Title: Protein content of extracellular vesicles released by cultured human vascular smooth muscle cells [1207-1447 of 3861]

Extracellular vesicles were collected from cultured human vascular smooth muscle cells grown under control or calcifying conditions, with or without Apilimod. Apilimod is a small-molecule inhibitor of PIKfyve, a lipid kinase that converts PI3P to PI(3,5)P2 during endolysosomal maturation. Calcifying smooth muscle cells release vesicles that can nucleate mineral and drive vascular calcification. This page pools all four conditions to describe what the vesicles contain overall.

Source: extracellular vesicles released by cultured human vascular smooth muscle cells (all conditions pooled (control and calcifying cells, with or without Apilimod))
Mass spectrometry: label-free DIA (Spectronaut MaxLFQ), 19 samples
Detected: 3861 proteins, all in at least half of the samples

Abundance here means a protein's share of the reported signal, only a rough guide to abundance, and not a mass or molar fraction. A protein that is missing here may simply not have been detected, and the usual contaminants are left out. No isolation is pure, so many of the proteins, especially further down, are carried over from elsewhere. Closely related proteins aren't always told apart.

1207. SLC5A3 (Sodium/myo-inositol cotransporter)	100 ppm, found in 16 of 19
1208. AKR7A2 (Aflatoxin B1 aldehyde reductase member 2)	100 ppm
1209. RAB8B (Ras-related protein Rab-8B)	100 ppm
1210. AKR1C2 (Aldo-keto reductase family 1 member C2)	100 ppm, found in 18 of 19
1211. SUPT16H (FACT complex subunit SPT16)	100 ppm
1212. GLB1 (Beta-galactosidase)	100 ppm
1213. SH3BGRL (Adapter SH3BGRL)	100 ppm
1214. UQCRC2 (Cytochrome b-c1 complex subunit 2, mitochondrial)	100 ppm
1215. MDK (Midkine)	100 ppm, found in 18 of 19
1216. RAB9A (Ras-related protein Rab-9A)	100 ppm
1217. ECHS1 (Enoyl-CoA hydratase, mitochondrial)	100 ppm, found in 18 of 19
1218. TECR (Very-long-chain enoyl-CoA reductase)	100 ppm
1219. PI4KA (Phosphatidylinositol 4-kinase alpha)	100 ppm
1220. SLC20A1 (Sodium-dependent phosphate transporter 1)	100 ppm, found in 13 of 19
1221. TGFBR2 (TGF-beta receptor type-2)	100 ppm, found in 16 of 19
1222. UBTD1 (Ubiquitin domain-containing protein 1)	100 ppm, found in 18 of 19
1223. CPSF6 (Cleavage and polyadenylation specificity factor subunit 6)	100 ppm, found in 18 of 19
1224. KHSRP (Far upstream element-binding protein 2)	100 ppm
1225. UGCG (Ceramide glucosyltransferase)	100 ppm, found in 13 of 19
1226. ERG28 (Ergosterol biosynthetic protein 28 homolog)	100 ppm, found in 15 of 19
1227. GPX8 (Probable glutathione peroxidase 8)	100 ppm
1228. RNPEP (Aminopeptidase B)	100 ppm
1229. UQCRC1 (Cytochrome b-c1 complex subunit 1, mitochondrial)	100 ppm, found in 18 of 19
1230. ABCC1 (Multidrug resistance-associated protein 1)	100 ppm
1231. TWF2 (Twinfilin-2)	100 ppm
1232. IDE (Insulin-degrading enzyme)	100 ppm
1233. ACOT9 (Acyl-coenzyme A thioesterase 9, mitochondrial)	100 ppm
1234. RAB27B (Ras-related protein Rab-27B)	100 ppm, found in 18 of 19
1235. MAP2K2 (Dual specificity mitogen-activated protein kinase kinase 2)	99 ppm
1236. CTNNB1 (Catenin beta-1)	99 ppm
1237. DEK (Protein DEK)	99 ppm
1238. CAPN1 (Calpain-1 catalytic subunit)	99 ppm
1239. PSMD5 (26S proteasome non-ATPase regulatory subunit 5)	99 ppm
1240. GSS (Glutathione synthetase)	99 ppm
1241. ERGIC1 (Endoplasmic reticulum-Golgi intermediate compartment protein 1)	99 ppm
1242. PEBP1 (Phosphatidylethanolamine-binding protein 1)	99 ppm, found in 18 of 19
1243. H1-10 (Histone H1.10)	99 ppm
1244. PMPCB (Mitochondrial-processing peptidase subunit beta)	98 ppm
1245. EFNB1 (Ephrin-B1)	98 ppm, found in 18 of 19
1246. ZNF622 (Cytoplasmic 60S subunit biogenesis factor ZNF622)	98 ppm, found in 17 of 19
1247. ERH (Enhancer of rudimentary homolog)	98 ppm
1248. HPCAL1 (Hippocalcin-like protein 1)	98 ppm
1249. MRTFB (Myocardin-related transcription factor B)	98 ppm, found in 15 of 19
1250. ZC3HAV1 (Zinc finger CCCH-type antiviral protein 1)	98 ppm
1251. RAB34 (Ras-related protein Rab-34)	98 ppm
1252. PDXK (Pyridoxal kinase)	98 ppm
1253. XPO1 (Exportin-1)	98 ppm
1254. MESD (LRP chaperone MESD)	98 ppm, found in 18 of 19
1255. DLAT (Dihydrolipoyllysine-residue acetyltransferase component of pyruvate dehydrogenase complex, mitochondrial)	97 ppm, found in 18 of 19
1256. IDH3A (Isocitrate dehydrogenase [NAD] subunit alpha, mitochondrial)	97 ppm
1257. TARDBP (TAR DNA-binding protein 43)	97 ppm, found in 18 of 19
1258. PFKM (ATP-dependent 6-phosphofructokinase, muscle type)	97 ppm
1259. PRKAG1 (5'-AMP-activated protein kinase subunit gamma-1)	97 ppm, found in 18 of 19
1260. SHMT1 (Serine hydroxymethyltransferase, cytosolic)	97 ppm
1261. AKAP12 (A-kinase anchor protein 12)	97 ppm, found in 18 of 19
1262. SNX12 (Sorting nexin-12)	97 ppm, found in 18 of 19
1263. UQCRFS1 (Cytochrome b-c1 complex subunit Rieske, mitochondrial)	96 ppm, found in 18 of 19
1264. SGTA (Small glutamine-rich tetratricopeptide repeat-containing protein alpha)	96 ppm
1265. CHMP1B (Charged multivesicular body protein 1b)	96 ppm
1266. FABP5 (Fatty acid-binding protein 5)	96 ppm
1267. ADAMTS1 (A disintegrin and metalloproteinase with thrombospondin motifs 1)	96 ppm, found in 15 of 19
1268. SCAMP1 (Secretory carrier-associated membrane protein 1)	96 ppm
1269. OCC1 (Overexpressed in colon carcinoma 1 protein)	96 ppm
1270. LRRC57 (Leucine-rich repeat-containing protein 57)	96 ppm
1271. DLG1 (Disks large homolog 1)	96 ppm
1272. PITPNB (Phosphatidylinositol transfer protein beta isoform)	96 ppm
1273. RNF149 (E3 ubiquitin-protein ligase RNF149)	96 ppm, found in 12 of 19
1274. NUCKS1 (Nuclear ubiquitous casein and cyclin-dependent kinase substrate 1)	95 ppm, found in 14 of 19
1275. LRRC8A (Volume-regulated anion channel subunit LRRC8A)	95 ppm
1276. ILF2 (Interleukin enhancer-binding factor 2)	95 ppm
1277. ASPH (Aspartyl/asparaginyl beta-hydroxylase)	95 ppm
1278. TTYH3 (Protein tweety homolog 3)	95 ppm
1279. EXOC4 (Exocyst complex component 4)	95 ppm
1280. VAMP5 (Vesicle-associated membrane protein 5)	95 ppm, found in 18 of 19
1281. PFDN5 (Prefoldin subunit 5)	95 ppm, found in 17 of 19
1282. ELAVL1 (ELAV-like protein 1)	95 ppm
1283. DDX21 (Nucleolar RNA helicase 2)	94 ppm
1284. ATP6V0A1 (V-type proton ATPase 116 kDa subunit a 1)	94 ppm, found in 18 of 19
1285. GYG1 (Glycogenin-1)	94 ppm
1286. NAA15 (N-alpha-acetyltransferase 15, NatA auxiliary subunit)	94 ppm
1287. CALHM2 (Calcium homeostasis modulator protein 2)	94 ppm
1288. EPS8 (Epidermal growth factor receptor kinase substrate 8)	94 ppm, found in 18 of 19
1289. ACAD9 (Complex I assembly factor ACAD9, mitochondrial)	94 ppm
1290. FKBP5 (Peptidyl-prolyl cis-trans isomerase FKBP5)	94 ppm, found in 17 of 19
1291. VPS4A (Vacuolar protein sorting-associated protein 4A)	94 ppm
1292. DKC1 (H/ACA ribonucleoprotein complex subunit DKC1)	94 ppm
1293. TCIRG1 (V-type proton ATPase 116 kDa subunit a 3)	94 ppm
1294. ARPC5L (Actin-related protein 2/3 complex subunit 5-like protein)	93 ppm
1295. DCTN2 (Dynactin subunit 2)	93 ppm
1296. CHCHD3 (MICOS complex subunit MIC19)	93 ppm
1297. TUBA4A (Tubulin alpha-4A chain)	92 ppm
1298. PNP (Purine nucleoside phosphorylase)	92 ppm
1299. DCN (Decorin)	92 ppm, found in 17 of 19
1300. PLEKHB2 (Pleckstrin homology domain-containing family B member 2)	92 ppm, found in 14 of 19
1301. SSRP1 (FACT complex subunit SSRP1)	92 ppm
1302. NOTCH1 (Neurogenic locus notch homolog protein 1)	92 ppm, found in 17 of 19
1303. TK1 (Thymidine kinase, cytosolic)	92 ppm
1304. EMILIN2 (EMILIN-2)	92 ppm, found in 18 of 19
1305. DPM1 (Dolichol-phosphate mannosyltransferase subunit 1)	92 ppm, found in 18 of 19
1306. AGRN (Agrin)	92 ppm
1307. ERGIC3 (Endoplasmic reticulum-Golgi intermediate compartment protein 3)	92 ppm, found in 18 of 19
1308. ATP6V1H (V-type proton ATPase subunit H)	92 ppm, found in 18 of 19
1309. DIAPH1 (Protein diaphanous homolog 1)	92 ppm, found in 18 of 19
1310. NDFIP1 (NEDD4 family-interacting protein 1)	92 ppm, found in 12 of 19
1311. NHERF1 (Na(+)/H(+) exchange regulatory cofactor NHE-RF1)	91 ppm
1312. MTAP (S-methyl-5'-thioadenosine phosphorylase)	91 ppm
1313. CD320 (CD320 antigen)	91 ppm, found in 12 of 19
1314. MCFD2 (Multiple coagulation factor deficiency protein 2)	91 ppm
1315. ABCF1 (ATP-binding cassette sub-family F member 1)	91 ppm
1316. RAP1A (Ras-related protein Rap-1A)	91 ppm, found in 18 of 19
1317. LIMS1 (LIM and senescent cell antigen-like-containing domain protein 1)	91 ppm
1318. AZGP1 (Zinc-alpha-2-glycoprotein)	91 ppm
1319. RBBP7 (Histone-binding protein RBBP7)	91 ppm
1320. SRP54 (Signal recognition particle subunit SRP54)	91 ppm
1321. PRPF8 (Pre-mRNA-processing-splicing factor 8)	91 ppm
1322. PDLIM7 (PDZ and LIM domain protein 7)	90 ppm, found in 18 of 19
1323. S1PR3 (Sphingosine 1-phosphate receptor 3)	90 ppm, found in 16 of 19
1324. ETF1 (Eukaryotic peptide chain release factor subunit 1)	90 ppm
1325. BAX (Apoptosis regulator BAX)	90 ppm
1326. NQO1 (NAD(P)H dehydrogenase [quinone] 1)	90 ppm, found in 18 of 19
1327. SEC24D (Protein transport protein Sec24D)	89 ppm
1328. EIF5B (Eukaryotic translation initiation factor 5B)	89 ppm, found in 18 of 19
1329. WASHC5 (WASH complex subunit 5)	89 ppm
1330. RHOT2 (Mitochondrial Rho GTPase 2)	89 ppm, found in 16 of 19
1331. PPME1 (Protein phosphatase methylesterase 1)	89 ppm
1332. SLC17A5 (Sialin)	89 ppm, found in 18 of 19
1333. AP1G1 (AP-1 complex subunit gamma-1)	89 ppm
1334. DYNLRB1 (Dynein light chain roadblock-type 1)	89 ppm
1335. HMGB1 (High mobility group protein B1)	88 ppm
1336. HLA-E (HLA class I histocompatibility antigen, alpha chain E)	88 ppm, found in 11 of 19
1337. EIF2AK2 (Interferon-induced, double-stranded RNA-activated protein kinase)	88 ppm, found in 18 of 19
1338. DRG2 (Developmentally-regulated GTP-binding protein 2)	88 ppm
1339. ABI1 (Abl interactor 1)	88 ppm
1340. PDIA5 (Protein disulfide-isomerase A5)	88 ppm
1341. PALM (Paralemmin-1)	88 ppm
1342. PCK2 (Phosphoenolpyruvate carboxykinase [GTP], mitochondrial)	88 ppm
1343. PARVA (Alpha-parvin)	87 ppm
1344. PCYT2 (Ethanolamine-phosphate cytidylyltransferase)	87 ppm, found in 17 of 19
1345. MCM5 (DNA replication licensing factor MCM5)	87 ppm
1346. RPA1 (Replication protein A 70 kDa DNA-binding subunit)	87 ppm
1347. EFTUD2 (116 kDa U5 small nuclear ribonucleoprotein component)	87 ppm
1348. ERBB2 (Receptor tyrosine-protein kinase erbB-2)	87 ppm
1349. STAT3 (Signal transducer and activator of transcription 3)	87 ppm
1350. RAB11B (Ras-related protein Rab-11B)	87 ppm, found in 14 of 19
1351. STEAP3 (Metalloreductase STEAP3)	87 ppm, found in 18 of 19
1352. UAP1 (UDP-N-acetylhexosamine pyrophosphorylase)	86 ppm
1353. WASH3P/WASH2P (Putative WAS protein family homolog 3)	86 ppm
1354. TMCO1 (Calcium load-activated calcium channel)	86 ppm, found in 16 of 19
1355. TTLL12 (Tubulin--tyrosine ligase-like protein 12)	86 ppm
1356. NIT2 (Omega-amidase NIT2)	86 ppm
1357. MYO1E (Unconventional myosin-Ie)	86 ppm
1358. GLOD4 (Glyoxalase domain-containing protein 4)	85 ppm, found in 18 of 19
1359. CD36 (Platelet glycoprotein 4)	85 ppm, found in 16 of 19
1360. RFC2 (Replication factor C subunit 2)	85 ppm
1361. PSMG1 (Proteasome assembly chaperone 1)	85 ppm, found in 17 of 19
1362. SPAG9 (C-Jun-amino-terminal kinase-interacting protein 4)	85 ppm
1363. SPTLC1 (Serine palmitoyltransferase 1)	85 ppm, found in 17 of 19
1364. TXNL1 (Thioredoxin-like protein 1)	85 ppm
1365. HIBADH (3-hydroxyisobutyrate dehydrogenase, mitochondrial)	85 ppm
1366. PFDN2 (Prefoldin subunit 2)	85 ppm, found in 18 of 19
1367. LPAR1 (Lysophosphatidic acid receptor 1)	85 ppm, found in 16 of 19
1368. CSNK2A1 (Casein kinase II subunit alpha)	84 ppm
1369. NAPG (Gamma-soluble NSF attachment protein)	84 ppm, found in 18 of 19
1370. TRAPPC3 (Trafficking protein particle complex subunit 3)	84 ppm, found in 18 of 19
1371. PSMD9 (26S proteasome non-ATPase regulatory subunit 9)	84 ppm
1372. TMED5 (Transmembrane emp24 domain-containing protein 5)	84 ppm, found in 17 of 19
1373. DDX19A (ATP-dependent RNA helicase DDX19A)	84 ppm
1374. TOP1 (DNA topoisomerase 1)	84 ppm
1375. PIP4P1 (Type 1 phosphatidylinositol 4,5-bisphosphate 4-phosphatase)	84 ppm, found in 17 of 19
1376. NPLOC4 (Nuclear protein localization protein 4 homolog)	84 ppm, found in 17 of 19
1377. CBR3 (Carbonyl reductase [NADPH] 3)	84 ppm
1378. GNS (N-acetylglucosamine-6-sulfatase)	83 ppm
1379. CDK2 (Cyclin-dependent kinase 2)	83 ppm
1380. PRPS2 (Ribose-phosphate pyrophosphokinase 2)	83 ppm
1381. UBA6 (Ubiquitin-like modifier-activating enzyme 6)	83 ppm
1382. PGLS (6-phosphogluconolactonase)	83 ppm
1383. COX5A (Cytochrome c oxidase subunit 5A, mitochondrial)	83 ppm
1384. PPP3CA (Protein phosphatase 3 catalytic subunit alpha)	83 ppm, found in 18 of 19
1385. MPST (3-mercaptopyruvate sulfurtransferase)	83 ppm
1386. COPS5 (COP9 signalosome complex subunit 5)	83 ppm, found in 18 of 19
1387. CUL4B (Cullin-4B)	83 ppm
1388. PURB (Transcriptional regulator protein Pur-beta)	83 ppm
1389. HUWE1 (E3 ubiquitin-protein ligase HUWE1)	82 ppm
1390. RSU1 (Ras suppressor protein 1)	82 ppm
1391. SLC4A7 (Sodium bicarbonate cotransporter 3)	82 ppm, found in 14 of 19
1392. SCP2 (Sterol carrier protein 2)	82 ppm
1393. UBR4 (E3 ubiquitin-protein ligase UBR4)	82 ppm
1394. RAB3GAP2 (Rab3 GTPase-activating protein non-catalytic subunit)	82 ppm, found in 16 of 19
1395. GOLM1 (Golgi membrane protein 1)	82 ppm, found in 18 of 19
1396. IL13RA1 (Interleukin-13 receptor subunit alpha-1)	81 ppm, found in 12 of 19
1397. HDAC1 (Histone deacetylase 1)	81 ppm
1398. AFM (Afamin)	81 ppm
1399. EIF4G2 (Eukaryotic translation initiation factor 4 gamma 2)	81 ppm, found in 18 of 19
1400. SGCE (Epsilon-sarcoglycan)	81 ppm, found in 11 of 19
1401. WLS (Protein wntless homolog)	81 ppm
1402. H2AZ1/H2AZ2 (Histone H2A.Z)	81 ppm, found in 17 of 19
1403. GRN (Progranulin)	81 ppm
1404. VPS28 (Vacuolar protein sorting-associated protein 28 homolog)	81 ppm, found in 18 of 19
1405. CHMP6 (Charged multivesicular body protein 6)	81 ppm, found in 18 of 19
1406. EFR3A (Protein EFR3 homolog A)	81 ppm
1407. HINT2 (Adenosine 5'-monophosphoramidase HINT2)	81 ppm
1408. TM9SF1 (Transmembrane 9 superfamily member 1)	81 ppm, found in 16 of 19
1409. HGSNAT (Heparan-alpha-glucosaminide N-acetyltransferase)	81 ppm, found in 17 of 19
1410. RPA2 (Replication protein A 32 kDa subunit)	81 ppm, found in 18 of 19
1411. NNT (NAD(P) transhydrogenase, mitochondrial)	80 ppm
1412. SEPTIN8 (Septin-8)	80 ppm
1413. PURA (Transcriptional activator protein Pur-alpha)	80 ppm
1414. MANF (Mesencephalic astrocyte-derived neurotrophic factor)	80 ppm, found in 18 of 19
1415. IGF2BP2 (Insulin-like growth factor 2 mRNA-binding protein 2)	80 ppm
1416. CKB (Creatine kinase B-type)	80 ppm, found in 18 of 19
1417. FHL2 (Four and a half LIM domains protein 2)	80 ppm, found in 18 of 19
1418. SRP14 (Signal recognition particle 14 kDa protein)	79 ppm
1419. ALDOC (Fructose-bisphosphate aldolase C)	79 ppm, found in 17 of 19
1420. CAPN5 (Calpain-5)	79 ppm
1421. RANBP9 (Ran-binding protein 9)	79 ppm, found in 18 of 19
1422. SSC5D (Soluble scavenger receptor cysteine-rich domain-containing protein SSC5D)	79 ppm, found in 14 of 19
1423. CYC1 (Cytochrome c1, heme protein, mitochondrial)	79 ppm, found in 18 of 19
1424. AIP (AH receptor-interacting protein)	79 ppm
1425. MCM3 (DNA replication licensing factor MCM3)	79 ppm
1426. MCM6 (DNA replication licensing factor MCM6)	79 ppm, found in 18 of 19
1427. MAPK3 (Mitogen-activated protein kinase 3)	79 ppm
1428. MLEC (Malectin)	79 ppm
1429. SH3GLB1 (Endophilin-B1)	78 ppm
1430. BLVRB (Flavin reductase (NADPH))	78 ppm, found in 18 of 19
1431. TMED4 (Transmembrane emp24 domain-containing protein 4)	78 ppm, found in 18 of 19
1432. SDF2L1 (Stromal cell-derived factor 2-like protein 1)	78 ppm
1433. PROCR (Endothelial protein C receptor)	78 ppm, found in 16 of 19
1434. DOCK7 (Dedicator of cytokinesis protein 7)	78 ppm
1435. SNRNP200 (U5 small nuclear ribonucleoprotein 200 kDa helicase)	78 ppm
1436. NPC2 (NPC intracellular cholesterol transporter 2)	78 ppm, found in 17 of 19
1437. UBE2K (Ubiquitin-conjugating enzyme E2 K)	78 ppm, found in 18 of 19
1438. GOT1 (Aspartate aminotransferase, cytoplasmic)	78 ppm
1439. RALA (Ras-related protein Ral-A)	78 ppm, found in 18 of 19
1440. DDAH2 (Putative hydrolase DDAH2)	78 ppm
1441. KIRREL1 (Kin of IRRE-like protein 1)	78 ppm
1442. AP3S1 (AP-3 complex subunit sigma-1)	77 ppm
1443. SLC38A5 (Sodium-coupled neutral amino acid transporter 5)	77 ppm, found in 15 of 19
1444. RHOB (Rho-related GTP-binding protein RhoB)	77 ppm, found in 15 of 19
1445. HDGF (Hepatoma-derived growth factor)	77 ppm
1446. PARP4 (Protein mono-ADP-ribosyltransferase PARP4)	76 ppm, found in 18 of 19
1447. PLEKHO2 (Pleckstrin homology domain-containing family O member 2)	76 ppm